# 5577482 NADH-cytochrome b5 reductase, Aedes aegypti

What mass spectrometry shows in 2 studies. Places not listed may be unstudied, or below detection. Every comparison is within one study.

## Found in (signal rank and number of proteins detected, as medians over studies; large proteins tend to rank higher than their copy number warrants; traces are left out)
  Aag-2 cells — rank 580 of 1400 (1 study)
  testis (Aedes aegypti with Wolbachia pipientis) — rank 950 of 2400 (1 study)
  Aag-2 cells (Aedes aegypti with Chikungunya virus) — rank 820 of 1300 (1 study)